== lonp-1, Lon protease homolog, mitochondrial in Caenorhabditis elegans [O44952] ==

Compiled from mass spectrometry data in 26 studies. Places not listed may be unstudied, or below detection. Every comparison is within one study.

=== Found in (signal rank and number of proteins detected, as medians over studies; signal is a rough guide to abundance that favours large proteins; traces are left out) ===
young adult; rank 690 of 5200 (2 studies, 300 to 1100)
whole organism; rank 980 of 4100 (6 studies, 650 to 1500)
whole animal; rank 1000 of 4700 (4 studies, 890 to 1100)
gonad; rank 840 of 2500 (1 study)
gravid adult; rank 1000 of 3400 (1 study)
whole body; rank 1300 of 5100 (8 studies, middle half 1100 to 1600)
L4 larva; rank 1600 of 6000 (1 study)
embryo; rank 1200 of 1900 (1 study)
adult worm; rank 1300 of 2100 (1 study)
intestine; rank 1400 of 2100 (1 study)

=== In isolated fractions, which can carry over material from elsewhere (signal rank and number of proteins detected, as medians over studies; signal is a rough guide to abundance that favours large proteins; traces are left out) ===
whole animal, insoluble fraction; rank 810 of 3900 (1 study)

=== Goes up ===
insoluble fraction of lysate from non-synchronized hsp-17 deletion Caenorhabditis elegans heated at 37 °C; added Sip1 vs no added chaperone: 2.3-fold (n=4)

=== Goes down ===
insoluble protein aggregates from Caenorhabditis elegans; day 6 vs day 0, wild type: 1.7-fold (n=3)
whole adult C. elegans worms; day 5 vs day 1 of adulthood, wild type: 1.7-fold (n=4)
whole adult C. elegans worms; day 15 vs day 1 of adulthood, wild type: 1.5-fold (n=4)

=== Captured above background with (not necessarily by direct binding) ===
GFP-Trap pull-downs from Caenorhabditis elegans; GCN-1 pull-down vs N2 control: 2.1-fold (n=3)
antiserum co-immunoprecipitations from lysate of mixed-stage Caenorhabditis elegans worms; Sip1 pull-down vs pre-immune serum control, at 20 °C: 3.7-fold (n=3)
antiserum co-immunoprecipitations from lysate of mixed-stage Caenorhabditis elegans worms; Hsp16.2 pull-down vs pre-immune serum control, at 20 °C: 4.3-fold (n=3)

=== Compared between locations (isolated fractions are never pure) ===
Caenorhabditis elegans; gonad vs intestine, single-worm tissue: 4.1-fold higher (n=6)
Caenorhabditis elegans; gonad vs intestine: 3.2-fold higher (n=3)